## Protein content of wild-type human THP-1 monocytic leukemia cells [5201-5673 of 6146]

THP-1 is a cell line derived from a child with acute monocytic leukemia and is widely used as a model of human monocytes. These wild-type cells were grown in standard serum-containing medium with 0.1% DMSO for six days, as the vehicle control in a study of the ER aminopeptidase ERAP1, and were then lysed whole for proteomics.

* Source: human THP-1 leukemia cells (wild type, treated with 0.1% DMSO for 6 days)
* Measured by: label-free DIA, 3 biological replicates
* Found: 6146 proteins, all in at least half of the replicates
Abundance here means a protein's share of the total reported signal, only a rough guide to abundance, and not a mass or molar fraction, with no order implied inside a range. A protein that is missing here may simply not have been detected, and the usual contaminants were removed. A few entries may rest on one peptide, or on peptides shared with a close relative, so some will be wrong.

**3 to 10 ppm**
gene	description
ABCA12	Glucosylceramide transporter ABCA12
ACADS	Short-chain specific acyl-CoA dehydrogenase, mitochondrial
ACTMAP	Actin maturation protease
ADPRH	ADP-ribosylhydrolase ARH1
AFTPH	Aftiphilin
AGBL2	Cytosolic carboxypeptidase 2
ALDH7A1	Alpha-aminoadipic semialdehyde dehydrogenase
AMBRA1	Activating molecule in BECN1-regulated autophagy protein 1
AMPD3	AMP deaminase 3
ANKRD16	Ankyrin repeat domain-containing protein 16
APH1A	Gamma-secretase subunit APH-1A
APOBEC3A	DNA dC->dU-editing enzyme APOBEC-3A
APOD	Apolipoprotein D
AREL1	Apoptosis-resistant E3 ubiquitin protein ligase 1
ARMCX3	Armadillo repeat-containing X-linked protein 3
ARMH2	Armadillo-like helical domain-containing protein 2
ARSL	Arylsulfatase L
ASAP3	Arf-GAP with SH3 domain, ANK repeat and PH domain-containing protein 3
ASRGL1	Isoaspartyl peptidase/L-asparaginase
ATG4C	Cysteine protease ATG4C
ATP13A3	Polyamine-transporting ATPase 13A3
ATP1A4	Sodium/potassium-transporting ATPase subunit alpha-4
ATRX	Transcriptional regulator ATRX
ATXN3	Ataxin-3
AVEN	Cell death regulator Aven
BAZ2B	Bromodomain adjacent to zinc finger domain protein 2B
BRIP1	Fanconi anemia group J protein
BUB1	Mitotic checkpoint serine/threonine-protein kinase BUB1
C19orf44	Uncharacterized protein C19orf44
C1QL3	Complement C1q-like protein 3
C22orf42	Uncharacterized protein C22orf42
CABIN1	Calcineurin-binding protein cabin-1
CACNA1G	Voltage-dependent T-type calcium channel subunit alpha-1G
CACUL1	CDK2-associated and cullin domain-containing protein 1
CBX4	E3 SUMO-protein ligase CBX4
CCDC152	Coiled-coil domain-containing protein 152
CCL23	C-C motif chemokine 23
CCNDBP1	Cyclin-D1-binding protein 1
CD14	Monocyte differentiation antigen CD14
CELSR3	Cadherin EGF LAG seven-pass G-type receptor 3
CFHR3	Complement factor H-related protein 3
CHCT1	CHD1 helical C-terminal domain containing protein 1
CIDEB	Lipid transferase CIDEB
CIPC	CLOCK-interacting pacemaker
CLCC1	Chloride channel CLIC-like protein 1
CLEC4C	C-type lectin domain family 4 member C
CLIP1	CAP-Gly domain-containing linker protein 1
CMKLR1	Chemerin-like receptor 1
CNMD	Leukocyte cell-derived chemotaxin 1
CNOT4	CCR4-NOT transcription complex subunit 4
COX4I2	Cytochrome c oxidase subunit 4 isoform 2, mitochondrial
COX8C	Cytochrome c oxidase subunit 8C, mitochondrial
CREBBP	CREB-binding protein
CREG1	Protein CREG1
CWF19L2	CWF19-like protein 2
CYB5D2	Neuferricin
DCAF11	DDB1- and CUL4-associated factor 11
DCLK1	Serine/threonine-protein kinase DCLK1
DDX28	Probable ATP-dependent RNA helicase DDX28
DENND4B	DENN domain-containing protein 4B
DHX40	Probable ATP-dependent RNA helicase DHX40
DHX8	ATP-dependent RNA helicase DHX8
DNAI4	Dynein axonemal intermediate chain 4
DNAJB13	DnaJ homolog subfamily B member 13
DOK3	Docking protein 3
DPH2	2-(3-amino-3-carboxypropyl)histidine synthase subunit 2
DSCAML1	Cell adhesion molecule DSCAML1
DSCR9	Down syndrome critical region protein 9
DSN1	Kinetochore-associated protein DSN1 homolog
DST	Dystonin
DTNBP1	Dysbindin
DUX5	Double homeobox protein 5
ECE1	Endothelin-converting enzyme 1
ELOVL3	Very long chain fatty acid elongase 3
ELP5	Elongator complex protein 5
ENPP1	Ectonucleotide pyrophosphatase/phosphodiesterase family member 1
ENSA	Alpha-endosulfine
ERF	ETS domain-containing transcription factor ERF
ERG28	Ergosterol biosynthetic protein 28 homolog
FAM118A	Protein FAM118A
FAM90A20	Protein FAM90A20
FAM9B	Protein FAM9B
FARS2	Phenylalanine--tRNA ligase, mitochondrial
FBXL16	F-box/LRR-repeat protein 16
FBXO4	F-box only protein 4
FBXW11	F-box/WD repeat-containing protein 11
FDXR	NADPH:adrenodoxin oxidoreductase, mitochondrial
FGD4	FYVE, RhoGEF and PH domain-containing protein 4
FHIP2A	FHF complex subunit HOOK interacting protein 2A
FOLR2	Folate receptor beta
FRY	Protein furry homolog
FSTL4	Follistatin-related protein 4
GALK2	N-acetylgalactosamine kinase
GAP43	Neuromodulin
GATC	Glutamyl-tRNA(Gln) amidotransferase subunit C, mitochondrial
GEMIN2	Gem-associated protein 2
GIPC1	PDZ domain-containing protein GIPC1
GJA1	Gap junction alpha-1 protein
GLB1L	Beta-galactosidase-1-like protein
GLIPR1L1	GLIPR1-like protein 1
GMEB2	Glucocorticoid modulatory element-binding protein 2
GOLGA8A	Golgin subfamily A member 8A
GORASP1	Golgi reassembly-stacking protein 1
GPR180	Integral membrane protein GPR180
GRAMD4	GRAM domain-containing protein 4
GTF2A1L	TFIIA-alpha and beta-like factor
GTPBP2	GTP-binding protein 2
GZF1	GDNF-inducible zinc finger protein 1
HEXIM2	Protein HEXIM2
HOXA11	Homeobox protein Hox-A11
HPS6	BLOC-2 complex member HPS6
HRH1	Histamine H1 receptor
HS2ST1	Heparan sulfate 2-O-sulfotransferase 1
HSPB6	Heat shock protein beta-6
HSPG2	Basement membrane-specific heparan sulfate proteoglycan core protein
IL6R	Interleukin-6 receptor subunit alpha
ING1	Inhibitor of growth protein 1
ITFG2	KICSTOR complex protein ITFG2
ITPRIPL1	Inositol 1,4,5-trisphosphate receptor-interacting protein-like 1
JAK1	Tyrosine-protein kinase JAK1
KANK2	KN motif and ankyrin repeat domain-containing protein 2
KAT14	Cysteine-rich protein 2-binding protein
KCNQ5	Potassium voltage-gated channel subfamily KQT member 5
KIAA0586	Protein TALPID3
KLHDC9	Kelch domain-containing protein 9
KLLN	Killin
KMT2C	Histone-lysine N-methyltransferase 2C
LAMTOR2	Ragulator complex protein LAMTOR2
LCN15	Lipocalin-15
LCTL	Lactase-like protein
LENG9	Leukocyte receptor cluster member 9
LIN54	Protein lin-54 homolog
LINC00303	Putative uncharacterized protein encoded by LINC00303
LMO7	LIM domain only protein 7
LRRC1	Leucine-rich repeat-containing protein 1
LVRN	Aminopeptidase Q
MAGEB4	Melanoma-associated antigen B4
MAP3K1	Mitogen-activated protein kinase kinase kinase 1
MARCHF1	E3 ubiquitin-protein ligase MARCHF1
MARCHF8	E3 ubiquitin-protein ligase MARCHF8
MATN3	Matrilin-3
MBD6	Methyl-CpG-binding domain protein 6
MED8	Mediator of RNA polymerase II transcription subunit 8
MEF2C	Myocyte-specific enhancer factor 2C
MFSD10	Major facilitator superfamily domain-containing protein 10
MICALL1	MICAL-like protein 1
MID1IP1	Mid1-interacting protein 1
MIER2	Mesoderm induction early response protein 2
MKNK1	MAP kinase-interacting serine/threonine-protein kinase 1
MMS22L	Protein MMS22-like
MOB1B	MOB kinase activator 1B
MRGPRX4	Mas-related G-protein coupled receptor member X4
MT-ND5	NADH-ubiquinone oxidoreductase chain 5
MT1DP	Putative metallothionein MT1DP
MTA3	Metastasis-associated protein MTA3
MTO1	5-taurinomethyluridine-[tRNA] synthase subunit MTO1, mitochondrial
MXD1	Max dimerization protein 1
MYH10	Myosin-10
MYO5A	Unconventional myosin-Va
N4BP2	NEDD4-binding protein 2
NAA35	N-alpha-acetyltransferase 35, NatC auxiliary subunit
NANP	N-acylneuraminate-9-phosphatase
NAT14	Probable N-acetyltransferase 14
NCOA7	Nuclear receptor coactivator 7
NDFIP2	NEDD4 family-interacting protein 2
NDRG3	Protein NDRG3
NDUFAF8	NADH dehydrogenase [ubiquinone] 1 alpha subcomplex assembly factor 8
NF2	Merlin
NLRX1	NLR family member X1
NRGN	Neurogranin
NSUN7	Putative methyltransferase NSUN7
NUDT14	Uridine diphosphate glucose pyrophosphatase NUDT14
NUPR2	Nuclear protein 2
OR10J1	Olfactory receptor 10J1
OR4D5	Olfactory receptor 4D5
PAK1	Serine/threonine-protein kinase PAK 1
PANK2	Pantothenate kinase 2, mitochondrial
PDCD7	Programmed cell death protein 7
PDLIM4	PDZ and LIM domain protein 4
PDZK1	Na(+)/H(+) exchange regulatory cofactor NHE-RF3
PEG3	Paternally-expressed gene 3 protein
PHC2	Polyhomeotic-like protein 2
PHC3	Polyhomeotic-like protein 3
PIK3C2G	Phosphatidylinositol 3-kinase C2 domain-containing subunit gamma
PLN	Phospholamban
PNPLA7	Patatin-like phospholipase domain-containing protein 7
POLR3F	DNA-directed RNA polymerase III subunit RPC6
POU2F2	POU domain, class 2, transcription factor 2
POU4F3	POU domain, class 4, transcription factor 3
PPFIBP2	Liprin-beta-2
PRDM10	PR domain zinc finger protein 10
PRG4	Proteoglycan 4
PRR11	Proline-rich protein 11
PRXL2B	Prostamide/prostaglandin F synthase
PTDSS2	Phosphatidylserine synthase 2
PTPRO	Receptor-type tyrosine-protein phosphatase O
PTRHD1	Putative peptidyl-tRNA hydrolase PTRHD1
PYROXD1	Pyridine nucleotide-disulfide oxidoreductase domain-containing protein 1
RAB2B	Ras-related protein Rab-2B
RAB37	Ras-related protein Rab-37
RABEP2	Rab GTPase-binding effector protein 2
RACGAP1	Rac GTPase-activating protein 1
RAD18	E3 ubiquitin-protein ligase RAD18
RASGEF1B	Ras-GEF domain-containing family member 1B
RBMX2	RNA-binding motif protein, X-linked 2
RCHY1	RING finger and CHY zinc finger domain-containing protein 1
RFX2	DNA-binding protein RFX2
RHOBTB3	Rho-related BTB domain-containing protein 3
RIBC1	RIB43A-like with coiled-coils protein 1
RIGI	Antiviral innate immune response receptor RIG-I
RIMBP2	RIMS-binding protein 2
RIMOC1	RAB7A-interacting MON1-CCZ1 complex subunit 1
RNF14	E3 ubiquitin-protein ligase RNF14
RPAP2	Putative RNA polymerase II subunit B1 CTD phosphatase RPAP2
RPL3L	Ribosomal protein uL3-like
RPS6KA2	Ribosomal protein S6 kinase alpha-2
RUSF1	RUS family member 1
RWDD4	RWD domain-containing protein 4
S100A16	Protein S100-A16
S1PR4	Sphingosine 1-phosphate receptor 4
SANBR	SANT and BTB domain regulator of class switch recombination
SDE2	Splicing regulator SDE2
SEC14L2	SEC14-like protein 2
SENP1	Sentrin-specific protease 1
SETD2	Histone-lysine N-methyltransferase SETD2
SETX	Probable helicase senataxin
SH3PXD2A	SH3 and PX domain-containing protein 2A
SHCBP1	SHC SH2 domain-binding protein 1
SHISA8	Protein shisa-8
SHKBP1	SH3KBP1-binding protein 1
SLC10A4	Sodium/bile acid cotransporter 4
SLC25A20	Mitochondrial carnitine/acylcarnitine carrier protein
SLC25A29	Mitochondrial basic amino acids transporter
SLC25A30	Kidney mitochondrial carrier protein 1
SLC29A4	Equilibrative nucleoside transporter 4
SLC33A1	Acetyl-coenzyme A transporter 1
SLC34A2	Sodium-dependent phosphate transport protein 2B
SLC35B1	Solute carrier family 35 member B1
SLC39A6	Zinc transporter ZIP6
SLCO4C1	Solute carrier organic anion transporter family member 4C1
SMARCD1	SWI/SNF-related matrix-associated actin-dependent regulator of chromatin subfamily D member 1
SMCP	Sperm mitochondrial-associated cysteine-rich protein
SMG1	Serine/threonine-protein kinase SMG1
SMG5	Nonsense-mediated mRNA decay factor SMG5
SMG7	Nonsense-mediated mRNA decay factor SMG7
SNAP25	Synaptosomal-associated protein 25
SNX33	Sorting nexin-33
SOAT2	Sterol O-acyltransferase 2
SPDL1	Protein Spindly
SPIN1	Spindlin-1
SPMIP4	Sperm-associated microtubule inner protein 4
SSBP3	Single-stranded DNA-binding protein 3
STK24	Serine/threonine-protein kinase 24
STKLD1	Serine/threonine kinase-like domain-containing protein STKLD1
TAF8	Transcription initiation factor TFIID subunit 8
TAF9	Transcription initiation factor TFIID subunit 9
TAF9B	Transcription initiation factor TFIID subunit 9B
TANGO6	Transport and Golgi organization protein 6 homolog
TBC1D12	TBC1 domain family member 12
TBC1D2B	TBC1 domain family member 2B
TCEAL4	Transcription elongation factor A protein-like 4
TDRD3	Tudor domain-containing protein 3
TJAP1	Tight junction-associated protein 1
TK2	Thymidine kinase 2, mitochondrial
TM4SF4	Transmembrane 4 L6 family member 4
TMEM101	Transmembrane protein 101
TMEM231	Transmembrane protein 231
TMUB1	Transmembrane and ubiquitin-like domain-containing protein 1
TOMM40L	Mitochondrial import receptor subunit TOM40B
TOPBP1	DNA topoisomerase 2-binding protein 1
TPCN1	Two pore channel protein 1
TRIM36	E3 ubiquitin-protein ligase TRIM36
TRIOBP	TRIO and F-actin-binding protein
TRIQK	Triple QxxK/R motif-containing protein
TRPV2	Transient receptor potential cation channel subfamily V member 2
TSEN54	tRNA-splicing endonuclease subunit Sen54
TWNK	Twinkle mtDNA helicase
TXLNG	Gamma-taxilin
UBE2G1	Ubiquitin-conjugating enzyme E2 G1
UBQLN2	Ubiquilin-2
UBQLNL	Ubiquilin-like protein
WASHC2C	WASH complex subunit 2C
WDR83	WD repeat domain-containing protein 83
WDR89	WD repeat-containing protein 89
WIPI2	WD repeat domain phosphoinositide-interacting protein 2
XRCC3	DNA repair protein XRCC3
YIPF6	Protein YIPF6
YRDC	Threonylcarbamoyl-AMP synthase
ZCCHC17	Zinc finger CCHC domain-containing protein 17
ZCCHC18	Zinc finger CCHC domain-containing protein 18
ZHX2	Zinc fingers and homeoboxes protein 2
ZKSCAN1	Zinc finger protein with KRAB and SCAN domains 1
ZMYND11	Zinc finger MYND domain-containing protein 11
ZNF12	Zinc finger protein 12
ZNF121	Zinc finger protein 121
ZNF143	Zinc finger protein 143
ZNF335	Zinc finger protein 335
ZNF451	E3 SUMO-protein ligase ZNF451
ZNF525	Zinc finger protein 525
ZNF558	Zinc finger protein 558
ZNF593	Zinc finger protein 593
ZNF609	Zinc finger protein 609
ZNF639	Zinc finger protein 639
ZNF652	Zinc finger protein 652
ZNF682	Zinc finger protein 682
ZNFX1	NFX1-type zinc finger-containing protein 1
ZSCAN2	Zinc finger and SCAN domain-containing protein 2

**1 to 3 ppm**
symbol	name
ABCC1	Multidrug resistance-associated protein 1
ABTB2	Ankyrin repeat and BTB/POZ domain-containing protein 2
ACBD6	Acyl-CoA-binding domain-containing protein 6
AFDN-DT	
AFG2B	ATPase family gene 2 protein homolog B
AKAP10	A-kinase anchor protein 10, mitochondrial
ANKRD13D	Ankyrin repeat domain-containing protein 13D
ARG1	Arginase-1
ATP6V1G3	V-type proton ATPase subunit G 3
BCL7A	B-cell CLL/lymphoma 7 protein family member A
BSDC1	BSD domain-containing protein 1
C12orf76	Uncharacterized protein C12orf76
C20orf144	Uncharacterized protein C20orf144
CAMKMT	Calmodulin-lysine N-methyltransferase
CAPN6	Calpain-6
CASP10	Caspase-10
CCDC24	Coiled-coil domain-containing protein 24
CDC7	Cell division cycle 7-related protein kinase
CDH19	Cadherin-19
CDK7	Cyclin-dependent kinase 7
CEP128	Centrosomal protein of 128 kDa
CHCHD1	Small ribosomal subunit protein mS37
CHST14	Carbohydrate sulfotransferase 14
COL18A1	Collagen alpha-1(XVIII) chain
COMMD9	COMM domain-containing protein 9
CRYGB	Gamma-crystallin B
CX3CR1	CX3C chemokine receptor 1
CXorf1	Putative transmembrane protein CXorf1
CYLD	Ubiquitin carboxyl-terminal hydrolase CYLD
DCAF15	DDB1- and CUL4-associated factor 15
DDX12P	Putative ATP-dependent DNA helicase DDX12
DHFR2	Dihydrofolate reductase 2, mitochondrial
DHX34	Probable ATP-dependent RNA helicase DHX34
EPC1	Enhancer of polycomb homolog 1
EPHA10	Ephrin type-A receptor 10
FAM193B	Protein FAM193B
FBXL15	F-box/LRR-repeat protein 15
FKTN	Ribitol-5-phosphate transferase FKTN
FPR3	N-formyl peptide receptor 3
GATA2	Endothelial transcription factor GATA-2
GLP2R	Glucagon-like peptide 2 receptor
GNG8	Guanine nucleotide-binding protein G(I)/G(S)/G(O) subunit gamma-8
GOLPH3L	Golgi phosphoprotein 3-like
HAUS7	HAUS augmin-like complex subunit 7
HMX2	Homeobox protein HMX2
HSD17B2	17-beta-hydroxysteroid dehydrogenase type 2
IFT88	Intraflagellar transport protein 88 homolog
IGF1R	Insulin-like growth factor 1 receptor
IL31RA	Interleukin-31 receptor subunit alpha
IRX6	Iroquois-class homeodomain protein IRX-6
ISLR2	Immunoglobulin superfamily containing leucine-rich repeat protein 2
KANSL1	KAT8 regulatory NSL complex subunit 1
KATNB1	Katanin p80 WD40 repeat-containing subunit B1
KDM4C	Lysine-specific demethylase 4C
KIF6	Kinesin-like protein KIF6
KRTCAP2	Dolichyl-diphosphooligosaccharide--protein glycosyltransferase subunit KCP2
LCMT2	tRNA wybutosine-synthesizing protein 4
LDB3	LIM domain-binding protein 3
LIN9	Protein lin-9 homolog
LMBR1	Limb region 1 protein homolog
MAGEA11	Melanoma-associated antigen 11
MAGI1	Membrane-associated guanylate kinase, WW and PDZ domain-containing protein 1
MANBA	Beta-mannosidase
MARCHF6	E3 ubiquitin-protein ligase MARCHF6
METTL24	Probable methyltransferase-like protein 24
MFHAS1	Malignant fibrous histiocytoma-amplified sequence 1
MISP	Mitotic interactor and substrate of PLK1
MKLN1	Muskelin
MR1	Major histocompatibility complex class I-related protein 1
MTMR7	Phosphatidylinositol-3-phosphate phosphatase MTMR7
MTRFR	Mitochondrial translation release factor in rescue
MUC6	Mucin-6
MYBL2	Myb-related protein B
MYEOV	Myeloma-overexpressed gene protein
NPC1	NPC intracellular cholesterol transporter 1
NUS1	Dehydrodolichyl diphosphate synthase complex subunit NUS1
OR8G5	Olfactory receptor 8G5
ORAI3	Protein orai-3
P2RX4	P2X purinoceptor 4
P2RX6	P2X purinoceptor 6
PABPN1L	Embryonic polyadenylate-binding protein 2
PACSIN1	Protein kinase C and casein kinase substrate in neurons protein 1
PACSIN3	Protein kinase C and casein kinase substrate in neurons protein 3
PARD6G	Partitioning defective 6 homolog gamma
PARP9	Protein mono-ADP-ribosyltransferase PARP9
PAXX	Protein PAXX
PHLDA1	Pleckstrin homology-like domain family A member 1
PIAS4	E3 SUMO-protein ligase PIAS4
PKD1L1-AS1	Putative uncharacterized protein PKD1L1-AS1
PLA2G2F	Group IIF secretory phospholipase A2
PNKP	Bifunctional polynucleotide phosphatase/kinase
PRSS33	Serine protease 33
RALGDS	Ral guanine nucleotide dissociation stimulator
RAP1A	Ras-related protein Rap-1A
RDH16	Retinol dehydrogenase 16
RHOBTB2	Rho-related BTB domain-containing protein 2
RIPOR1	Rho family-interacting cell polarization regulator 1
RNF138	E3 ubiquitin-protein ligase RNF138
RNF216	E3 ubiquitin-protein ligase RNF216
RNF223	RING finger protein 223
RNF41	E3 ubiquitin-protein ligase NRDP1
RNPC3	RNA-binding region-containing protein 3
ROBO4	Roundabout homolog 4
RPAIN	RPA-interacting protein
RUNX1T1	Protein CBFA2T1
SAMD9	Sterile alpha motif domain-containing protein 9
SAXO3	Stabilizer of axonemal microtubules 3
SCP2D1	SCP2 sterol-binding domain-containing protein 1
SDS	L-serine dehydratase/L-threonine deaminase
SESN1	Sestrin-1
SH2D1A	SH2 domain-containing protein 1A
SH2D6	SH2 domain-containing protein 6
SIGLEC1	Sialoadhesin
SIM2	Single-minded homolog 2
SLC22A11	Solute carrier family 22 member 11
SLC22A25	Solute carrier family 22 member 25
SMYD3	Histone-lysine N-methyltransferase SMYD3
SNX7	Sorting nexin-7
SORBS2	Sorbin and SH3 domain-containing protein 2
SPAST	Spastin
SPEM3	Uncharacterized protein SPEM3
STIM2	Stromal interaction molecule 2
STYX	Serine/threonine/tyrosine-interacting protein
SUSD2	Sushi domain-containing protein 2
TAS2R39	Taste receptor type 2 member 39
TECPR1	Tectonin beta-propeller repeat-containing protein 1
THEM4	Acyl-coenzyme A thioesterase THEM4
TMA7B	Translation machinery-associated protein 7B
TMEM104	Transmembrane protein 104
TMEM115	Transmembrane protein 115
TMEM131L	Transmembrane protein 131-like
TRANK1	TPR and ankyrin repeat-containing protein 1
TRAPPC5	Trafficking protein particle complex subunit 5
TTLL3	Tubulin monoglycylase TTLL3
TUT7	Terminal uridylyltransferase 7
UBE2E3	Ubiquitin-conjugating enzyme E2 E3
UBE2J1	Ubiquitin-conjugating enzyme E2 J1
UBR2	E3 ubiquitin-protein ligase UBR2
USH1C	Harmonin
USP28	Ubiquitin carboxyl-terminal hydrolase 28
VCAN	Versican core protein
VGLL4	Transcription cofactor vestigial-like protein 4
WNT5A	Protein Wnt-5a
WNT7B	Protein Wnt-7b
XIAP	E3 ubiquitin-protein ligase XIAP
ZBTB21	Zinc finger and BTB domain-containing protein 21
ZFAND2B	AN1-type zinc finger protein 2B
ZFP57	Zinc finger protein 57 homolog
ZHX1	Zinc fingers and homeoboxes protein 1
ZNF101	Zinc finger protein 101
ZNF106	Zinc finger protein 106
ZNF280C	Zinc finger protein 280C
ZNF3	Zinc finger protein 3
ZNF414	Zinc finger protein 414
ZNF511	Zinc finger protein 511
ZNF513	Zinc finger protein 513
ZNF543	Zinc finger protein 543
ZNF573	Zinc finger protein 573
ZNF615	Zinc finger protein 615
ZNF681	Zinc finger protein 681
ZNF69	Zinc finger protein 69
ZNF71	Endothelial zinc finger protein induced by tumor necrosis factor alpha
ZNF778	Zinc finger protein 778
ZNF827	Zinc finger protein 827
ZNF845	Zinc finger protein 845
ZNF862	Zinc finger protein 862